== Macaca fascicularis TIMM44 – Mitochondrial import inner membrane translocase subunit TIM44 [A0A2K5TJQ0] ==

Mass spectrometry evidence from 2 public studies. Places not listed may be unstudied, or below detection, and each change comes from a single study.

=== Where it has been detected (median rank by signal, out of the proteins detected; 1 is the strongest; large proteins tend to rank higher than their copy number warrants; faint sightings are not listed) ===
* cerebral cortex [no. 2100 of 5300 (1 study)]
* spinal cord [no. 2500 of 5200 (1 study)]

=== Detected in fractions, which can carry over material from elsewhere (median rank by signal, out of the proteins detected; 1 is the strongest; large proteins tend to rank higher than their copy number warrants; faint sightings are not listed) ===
* cerebral cortex, synaptosomes [no. 2000 of 7900 (1 study)]